## SAOUHSC_00830 N-acetyltransferase domain-containing protein, Staphylococcus aureus

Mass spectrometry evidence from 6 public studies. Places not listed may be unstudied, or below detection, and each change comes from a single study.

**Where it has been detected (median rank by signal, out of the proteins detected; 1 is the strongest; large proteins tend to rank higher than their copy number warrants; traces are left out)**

* cultured cells	#660 of 1600 (4 studies, 380 to 1000)

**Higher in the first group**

* A549 cell infection environment vs TSB medium [ciprofloxacin-resistant Staphylococcus aureus (strain NCTC 8325 background)]: 2.5-fold (n=3)
* A549 cell infection environment vs TSB medium [ciprofloxacin-sensitive Staphylococcus aureus (strain NCTC 8325 background)]: 1.6-fold (n=3)

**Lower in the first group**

* monensin-resistant mutant 3 vs susceptible parent strain [Staphylococcus aureus USA300 JE2 strains grown in Mueller-Hinton broth]: 1.5-fold (n=2)
* 3.13 µM I16 vs DMSO, stationary phase [Staphylococcus aureus NCTC 8325 cultures in stationary growth phase]: 1.6-fold (n=3)